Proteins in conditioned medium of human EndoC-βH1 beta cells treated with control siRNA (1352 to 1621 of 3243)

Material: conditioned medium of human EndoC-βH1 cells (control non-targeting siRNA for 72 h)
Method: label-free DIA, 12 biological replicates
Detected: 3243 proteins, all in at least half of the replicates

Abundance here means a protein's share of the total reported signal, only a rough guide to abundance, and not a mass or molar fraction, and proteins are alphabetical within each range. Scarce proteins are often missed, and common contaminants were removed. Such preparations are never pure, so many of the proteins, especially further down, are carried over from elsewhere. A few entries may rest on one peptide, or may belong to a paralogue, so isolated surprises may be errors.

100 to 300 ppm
Bcl-2-associated transcription factor 1 (BCLAF1) [Q9NYF8]
116 kDa U5 small nuclear ribonucleoprotein component (EFTUD2) [Q15029]

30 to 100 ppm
Apoptotic chromatin condensation inducer in the nucleus (ACIN1) [Q9UKV3]
Alpha-actinin-1 (ACTN1) [P12814]
Beta-centractin (ACTR1B) [P42025]
Adipose-secreted signaling protein (ADISSP) [Q9GZN8]
Adenylosuccinate synthetase isozyme 2 (ADSS2) [P30520]
Arf-GAP domain and FG repeat-containing protein 1 (AGFG1) [P52594]
AP-1 complex subunit mu-2 (AP1M2) [Q9Y6Q5]
AP-1 complex subunit sigma-2 (AP1S2) [P56377]
AP-2 complex subunit alpha-1 (AP2A1) [O95782]
AP-2 complex subunit sigma (AP2S1) [P53680]
MICOS complex subunit MIC26 (APOO) [Q9BUR5]
DCC-interacting protein 13-alpha (APPL1) [Q9UKG1]
Adenine phosphoribosyltransferase (APRT) [P07741]
ADP-ribosylation factor 5 (ARF5) [P84085]
Arfaptin-1 (ARFIP1) [P53367]
Arginase-2, mitochondrial (ARG2) [P78540]
AT-rich interactive domain-containing protein 3A (ARID3A) [Q99856]
cAMP-regulated phosphoprotein 19 (ARPP19) [P56211]
Histone chaperone ASF1A (ASF1A) [Q9Y294]
Ubiquitin-like-conjugating enzyme ATG3 (ATG3) [Q9NT62]
Sodium/potassium-transporting ATPase subunit beta-1 (ATP1B1) [P05026]
ATPase inhibitor, mitochondrial (ATP5IF1) [Q9UII2]
V-type proton ATPase subunit H (ATP6V1H) [Q9UI12]
BAG family molecular chaperone regulator 2 (BAG2) [O95816]
BAR/IMD domain-containing adapter protein 2 (BAIAP2) [Q9UQB8]
Flavin reductase (NADPH) (BLVRB) [P30043]
Lys-63-specific deubiquitinase BRCC36 (BRCC3) [P46736]
C1GALT1-specific chaperone 1 (C1GALT1C1) [Q96EU7]
Macrophage-capping protein (CAPG) [P40121]
Protein CBFA2T3 (CBFA2T3) [O75081]
Core-binding factor subunit beta (CBFB) [Q13951]
Cystathionine beta-synthase (CBS) [P35520]
Coiled-coil and C2 domain-containing protein 1A (CC2D1A) [Q6P1N0]
Cell division cycle and apoptosis regulator protein 1 (CCAR1) [Q8IX12]
Coiled-coil domain-containing protein 6 (CCDC6) [Q16204]
Coiled-coil domain-containing protein 86 (CCDC86) [Q9H6F5]
Monocyte differentiation antigen CD14 (CD14) [P08571]
CD81 antigen (CD81) [P60033]
CD82 antigen (CD82) [P27701]
Cyclin-dependent kinase 2 (CDK2) [P24941]
CDKN2AIP N-terminal-like protein (CDKN2AIPNL) [Q96HQ2]
Cyclin-dependent kinase 4 inhibitor C (CDKN2C) [P42773]
Cadherin EGF LAG seven-pass G-type receptor 2 (CELSR2) [Q9HCU4]
Carbohydrate sulfotransferase 14 (CHST14) [Q8NCH0]
Calsyntenin-2 (CLSTN2) [Q9H4D0]
COX assembly mitochondrial protein homolog (CMC1) [Q7Z7K0]
CCR4-NOT transcription complex subunit 3 (CNOT3) [O75175]
Collagen alpha-1(XXII) chain (COL22A1) [Q8NFW1]
COP9 signalosome complex subunit 3 (COPS3) [Q9UNS2]
COP9 signalosome complex subunit 8 (COPS8) [Q99627]
Cytochrome c oxidase subunit 4 isoform 1, mitochondrial (COX4I1) [P13073]
Quinone oxidoreductase (CRYZ) [Q08257]
Citrate synthase, mitochondrial (CS) [O75390]
Casein kinase I isoform alpha (CSNK1A1) [P48729]
Beta-catenin-interacting protein 1 (CTNNBIP1) [Q9NSA3]
Lysosomal protective protein (CTSA) [P10619]
Spliceosome-associated protein CWC15 homolog (CWC15) [Q9P013]
Cytochrome b5 type B (CYB5B) [O43169]
Dynactin subunit 3 (DCTN3) [O75935]
Protein DDI1 homolog 2 (DDI2) [Q5TDH0]
Epithelial discoidin domain-containing receptor 1 (DDR1) [Q08345]
ATP-dependent RNA helicase DDX42 (DDX42) [Q86XP3]
Deoxyribose-phosphate aldolase (DERA) [Q9Y315]
DnaJ homolog subfamily A member 2 (DNAJA2) [O60884]
DnaJ homolog subfamily B member 1 (DNAJB1) [P25685]
DnaJ homolog subfamily B member 6 (DNAJB6) [O75190]
Dr1-associated corepressor (DRAP1) [Q14919]
Developmentally-regulated GTP-binding protein 1 (DRG1) [Q9Y295]
Ephrin-B1 (EFNB1) [P98172]
Eukaryotic translation initiation factor 3 subunit F (EIF3F) [O00303]
Eukaryotic initiation factor 4A-III (EIF4A3) [P38919]
Echinoderm microtubule-associated protein-like 4 (EML4) [Q9HC35]
Bis(5'-adenosyl)-triphosphatase ENPP4 (ENPP4) [Q9Y6X5]
ELKS/Rab6-interacting/CAST family member 1 (ERC1) [Q8IUD2]
Exosome complex component RRP46 (EXOSC5) [Q9NQT4]
Protein FAM107B (FAM107B) [Q9H098]
Soluble lamin-associated protein of 75 kDa (FAM169A) [Q9Y6X4]
Phenylalanine--tRNA ligase beta subunit (FARSB) [Q9NSD9]
Mitochondrial fission 1 protein (FIS1) [Q9Y3D6]
Filamin-A (FLNA) [P21333]
Filamin-B (FLNB) [O75369]
Leucine-rich repeat transmembrane protein FLRT3 (FLRT3) [Q9NZU0]
Alpha-ketoglutarate-dependent dioxygenase FTO (FTO) [Q9C0B1]
Frataxin, mitochondrial (FXN) [Q16595]
Trifunctional purine biosynthetic protein adenosine-3 (GART) [P22102]
1,4-alpha-glucan-branching enzyme (GBE1) [Q04446]
Intron Large complex component GCFC2 (GCFC2) [P16383]
Beta-1,3-galactosyl-O-glycosyl-glycoprotein beta-1,6-N-acetylglucosaminyltransferase (GCNT1) [Q02742]
GMP synthase [glutamine-hydrolyzing] (GMPS) [P49915]
Guanine nucleotide-binding protein G(o) subunit alpha (GNAO1) [P09471]
Golgi reassembly-stacking protein 2 (GORASP2) [Q9H8Y8]
GPALPP motifs-containing protein 1 (GPALPP1) [Q8IXQ4]
G-patch domain and KOW motifs-containing protein (GPKOW) [Q92917]
Phospholipid hydroperoxide glutathione peroxidase GPX4 (GPX4) [P36969]
Glyoxylate reductase/hydroxypyruvate reductase (GRHPR) [Q9UBQ7]
Genetic suppressor element 1 (GSE1) [Q14687]
Glutathione S-transferase A4 (GSTA4) [O15217]
Glutathione S-transferase Mu 2 (GSTM2) [P28161]
Transcription initiation factor IIA subunit 2 (GTF2A2) [P52657]
Glycogenin-1 (GYG1) [P46976]
Histone acetyltransferase type B catalytic subunit (HAT1) [O14929]
Haloacid dehalogenase-like hydrolase domain-containing protein 3 (HDHD3) [Q9BSH5]
Protein HEXIM1 (HEXIM1) [O94992]
Peroxisomal multifunctional enzyme type 2 (HSD17B4) [P51659]
Basement membrane-specific heparan sulfate proteoglycan core protein (HSPG2) [P98160]
Isoleucine--tRNA ligase, cytoplasmic (IARS1) [P41252]
Insulin-like growth factor-binding protein 7 (IGFBP7) [Q16270]
Integrin-linked kinase-associated serine/threonine phosphatase 2C (ILKAP) [Q9H0C8]
SOSS complex subunit C (INIP) [Q9NRY2]
Inositol polyphosphate 1-phosphatase (INPP1) [P49441]
Lysine--tRNA ligase (KARS1) [Q15046]
Alpha-ketoglutarate dehydrogenase component 4 (KGD4) [P82909]
KH domain-containing, RNA-binding, signal transduction-associated protein 3 (KHDRBS3) [O75525]
Kinesin-like protein KIF21A (KIF21A) [Q7Z4S6]
Kinesin-1 heavy chain (KIF5B) [P33176]
Cytosol aminopeptidase (LAP3) [P28838]
Inner nuclear membrane protein Man1 (LEMD3) [Q9Y2U8]
Protein ERGIC-53 (LMAN1) [P49257]
Lipopolysaccharide-responsive and beige-like anchor protein (LRBA) [P50851]
Low-density lipoprotein receptor-related protein 11 (LRP11) [Q86VZ4]
Leucine-rich repeat flightless-interacting protein 2 (LRRFIP2) [Q9Y608]
U6 snRNA-associated Sm-like protein LSm2 (LSM2) [Q9Y333]
U6 snRNA-associated Sm-like protein LSm7 (LSM7) [Q9UK45]
Cation-dependent mannose-6-phosphate receptor (M6PR) [P20645]
Microtubule-actin cross-linking factor 1, isoforms 1/2/3/4/5 (MACF1) [Q9UPN3]
Mitogen-activated protein kinase 14 (MAPK14) [Q16539]
NAD-dependent malic enzyme, mitochondrial (ME2) [P23368]
Hepatocyte growth factor receptor (MET) [P08581]
Methionine aminopeptidase 2 (METAP2) [P50579]
72 kDa type IV collagenase (MMP2) [P08253]
DNA mismatch repair protein Msh2 (MSH2) [P43246]
RNA-binding protein Musashi homolog 2 (MSI2) [Q96DH6]
Multivesicular body subunit 12A (MVB12A) [Q96EY5]
MYG1 exonuclease (MYG1) [Q9HB07]
N-acetylneuraminate-9-phosphate synthase (NANS) [Q9NR45]
NADH dehydrogenase [ubiquinone] 1 alpha subcomplex subunit 8 (NDUFA8) [P51970]
NADH dehydrogenase [ubiquinone] flavoprotein 3, mitochondrial (NDUFV3) [P56181]
Adaptin ear-binding coat-associated protein 1 (NECAP1) [Q8NC96]
Neogenin (NEO1) [Q92859]
NFU1 iron-sulfur cluster scaffold homolog, mitochondrial (NFU1) [Q9UMS0]
NHL repeat-containing protein 3 (NHLRC3) [Q5JS37]
Nidogen-2 (NID2) [Q14112]
Nischarin (NISCH) [Q9Y2I1]
Nucleoside diphosphate kinase 3 (NME3) [Q13232]
Nucleolar protein 4 (NOL4/NOL4L) [O94818]
Probable aminopeptidase NPEPL1 (NPEPL1) [Q8NDH3]
Nuclear receptor 2C2-associated protein (NR2C2AP) [Q86WQ0]
Nuclear respiratory factor 1 (NRF1) [Q16656]
5'-nucleotidase domain-containing protein 1 (NT5DC1) [Q5TFE4]
NudC domain-containing protein 3 (NUDCD3) [Q8IVD9]
Nucleoporin Nup43 (NUP43) [Q8NFH3]
Nuclear pore complex protein Nup50 (NUP50) [Q9UKX7]
Nucleoporin p58/p45 (NUP58) [Q9BVL2]
Osteoclast-stimulating factor 1 (OSTF1) [Q92882]
Poly(A) polymerase alpha (PAPOLA) [P51003]
Prenylcysteine oxidase 1 (PCYOX1) [Q9UHG3]
Pyridoxal-dependent decarboxylase domain-containing protein 1 (PDXDC1) [Q6P996]
Pyridoxal kinase (PDXK) [O00764]
Na(+)/H(+) exchange regulatory cofactor NHE-RF3 (PDZK1) [Q5T2W1]
Phosphatase and actin regulator 2 (PHACTR2) [O75167]
PHD finger protein 3 (PHF3) [Q92576]
14 kDa phosphohistidine phosphatase (PHPT1) [Q9NRX4]
1-phosphatidylinositol 4,5-bisphosphate phosphodiesterase beta-4 (PLCB4) [Q15147]
Proteolipid protein 2 (PLP2) [Q04941]
Plexin domain-containing protein 2 (PLXDC2) [Q6UX71]
Pyridoxine-5'-phosphate oxidase (PNPO) [Q9NVS9]
DNA-directed RNA polymerases I, II, and III subunit RPABC3 (POLR2H) [P52434]
POU domain, class 2, transcription factor 1 (POU2F1) [P14859]
Phosphopantothenoylcysteine decarboxylase (PPCDC) [Q96CD2]
Periplakin (PPL) [O60437]
Protein phosphatase 1G (PPM1G) [O15355]
Nuclear inhibitor of protein phosphatase 1 (PPP1R8) [Q12972]
Prolyl endopeptidase (PREP) [P48147]
Protein arginine N-methyltransferase 5 (PRMT5) [O14744]
Protein arginine N-methyltransferase 6 (PRMT6) [Q96LA8]
U4/U6 small nuclear ribonucleoprotein Prp3 (PRPF3) [O43395]
Phosphoribosyl pyrophosphate synthase-associated protein 2 (PRPSAP2) [O60256]
Protein PRRC2C (PRRC2C) [Q9Y520]
Phosphoribosyltransferase domain-containing protein 1 (PRTFDC1) [Q9NRG1]
26S proteasome regulatory subunit 6A (PSMC3) [P17980]
26S proteasome regulatory subunit 10B (PSMC6) [P62333]
26S proteasome non-ATPase regulatory subunit 12 (PSMD12) [O00232]
26S proteasome non-ATPase regulatory subunit 13 (PSMD13) [Q9UNM6]
26S proteasome non-ATPase regulatory subunit 6 (PSMD6) [Q15008]
Proteasome activator complex subunit 3 (PSME3) [P61289]
Phosphoserine phosphatase (PSPH) [P78330]
Prostaglandin E synthase 3 (PTGES3) [Q15185]
Receptor-type tyrosine-protein phosphatase-like N (PTPRN) [Q16849]
Paxillin (PXN) [P49023]
Glutamine--tRNA ligase (QARS1) [P47897]
Dihydropteridine reductase (QDPR) [P09417]
Ras-related protein Rab-3D (RAB3D) [O95716]
Ras-related protein Rab-6A (RAB6A) [P20340]
E3 SUMO-protein ligase RanBP2 (RANBP2) [P49792]
Ras-related protein Rap-1b (RAP1B/RAP1A) [P61224]
Retinoic acid receptor responder protein 1 (RARRES1) [P49788]
Arginine--tRNA ligase, cytoplasmic (RARS1) [P54136]
RNA-binding protein 14 (RBM14) [Q96PK6]
Reticulocalbin-2 (RCN2) [Q14257]
Reticulophagy regulator 2 (RETREG2) [Q8NC44]
Oligoribonuclease, mitochondrial (REXO2) [Q9Y3B8]
2-iminobutanoate/2-iminopropanoate deaminase (RIDA) [P52758]
Rho-associated protein kinase 2 (ROCK2) [O75116]
Protein XRP2 (RP2) [O75695]
Replication protein A 32 kDa subunit (RPA2) [P15927]
RNA polymerase II-associated protein 3 (RPAP3) [Q9H6T3]
Large ribosomal subunit protein eL13 (RPL13) [P26373]
Large ribosomal subunit protein uL22 (RPL17) [P18621]
Large ribosomal subunit protein eL22 (RPL22) [P35268]
Large ribosomal subunit protein eL27 (RPL27) [P61353]
Small ribosomal subunit protein eS24 (RPS24) [P62847]
Small ribosomal subunit protein eS27 (RPS27) [P42677]
Small ribosomal subunit protein eS7 (RPS7) [P62081]
Ribonucleoside-diphosphate reductase subunit M2 (RRM2) [P31350]
RNA 3'-terminal phosphate cyclase (RTCA) [O00442]
Small COPII coat GTPase SAR1B (SAR1B) [Q9Y6B6]
Specifically androgen-regulated gene protein (SARG) [Q9BW04]
Selenocysteine lyase (SCLY) [Q96I15]
Protein scribble homolog (SCRIB) [Q14160]
SCY1-like protein 2 (SCYL2) [Q6P3W7]
Protein transport protein Sec23A (SEC23A) [Q15436]
Selenoprotein F (SELENOF) [O60613]
Septin-10 (SEPTIN10) [Q9P0V9]
Seizure 6-like protein 2 (SEZ6L2) [Q6UXD5]
Splicing factor 3B subunit 6 (SF3B6) [Q9Y3B4]
Nucleotide exchange factor SIL1 (SIL1) [Q9H173]
Mitochondrial adenyl nucleotide antiporter SLC25A24 (SLC25A24) [Q6NUK1]
Amino acid transporter heavy chain SLC3A2 (SLC3A2) [P08195]
Cyclic GMP-AMP phosphodiesterase SMPDL3A (SMPDL3A) [Q92484]
U5 small nuclear ribonucleoprotein 200 kDa helicase (SNRNP200) [O75643]
U2 small nuclear ribonucleoprotein A' (SNRPA1) [P09661]
U1 small nuclear ribonucleoprotein C (SNRPC) [P09234]
SNW domain-containing protein 1 (SNW1) [Q13573]
Sorting nexin-2 (SNX2) [O60749]
Sorting nexin-3 (SNX3) [O60493]
Sorting nexin-6 (SNX6) [Q9UNH7]
Protein SON (SON) [P18583]
C-Jun-amino-terminal kinase-interacting protein 4 (SPAG9) [O60271]
Signal recognition particle 14 kDa protein (SRP14) [P37108]
START domain-containing protein 10 (STARD10) [Q9Y365]
SUZ RNA-binding domain-containing (SZRD1) [Q7Z422]
Transforming growth factor beta-1 proprotein (TGFB1) [P01137]
Thyroid hormone receptor-associated protein 3 (THRAP3) [Q9Y2W1]
Nucleolysin TIAR (TIAL1) [Q01085]
Mitochondrial import inner membrane translocase subunit Tim10 (TIMM10) [P62072]
Transmembrane 9 superfamily member 2 (TM9SF2) [Q99805]
Protein TMED8 (TMED8) [Q6PL24]
Thymosin beta-10 (TMSB10) [P63313]
Transportin-1 (TNPO1) [Q92973]
Multifunctional methyltransferase subunit TRM112-like protein (TRMT112) [Q9UI30]
U5 small nuclear ribonucleoprotein TSSC4 (TSSC4) [Q9Y5U2]
Tetratricopeptide repeat protein 19, mitochondrial (TTC19) [Q6DKK2]
Tubulin alpha-4A chain (TUBA4A) [P68366]
Alpha-taxilin (TXLNA) [P40222]
Thioredoxin-like protein 4A (TXNL4A) [P83876]
NEDD8-activating enzyme E1 catalytic subunit (UBA3) [Q8TBC4]
Ubiquitin-conjugating enzyme E2 T (UBE2T) [Q9NPD8]
Ubiquitin-like domain-containing CTD phosphatase 1 (UBLCP1) [Q8WVY7]
UDP-glucose 6-dehydrogenase (UGDH) [O60701]
UDP-glucose:glycoprotein glucosyltransferase 1 (UGGT1) [Q9NYU2]
Ubiquitin-related modifier 1 (URM1) [Q9BTM9]
Ubiquitin carboxyl-terminal hydrolase 7 (USP7) [Q93009]
Vesicle-associated membrane protein 7 (VAMP7) [P51809]
Vacuolar protein sorting-associated protein VTA1 homolog (VTA1) [Q9NP79]
Putative WAS protein family homolog 3 (WASH3P/WASH2P) [C4AMC7]
WASH complex subunit 2C (WASHC2C) [Q9Y4E1]
Methylosome protein WDR77 (WDR77) [Q9BQA1]
Protein ZNRD2 (ZNRD2) [O60232]